**GNB5 (Guanine nucleotide-binding protein subunit beta-5) in Macaca mulatta**

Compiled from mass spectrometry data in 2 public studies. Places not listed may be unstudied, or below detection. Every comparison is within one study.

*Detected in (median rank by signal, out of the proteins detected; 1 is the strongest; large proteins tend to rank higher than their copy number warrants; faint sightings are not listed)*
* supramarginal gyrus | rank 660 of 6200 (1 study)
* superior temporal gyrus | rank 650 of 6000 (1 study)
* frontal pole | rank 720 of 6000 (1 study)
* primary visual cortex | rank 400 of 1200 (1 study)
* entorhinal cortex | rank 490 of 1300 (1 study)
* hippocampus | rank 1100 of 5800 (1 study)
* hypothalamus | rank 1400 of 6100 (1 study)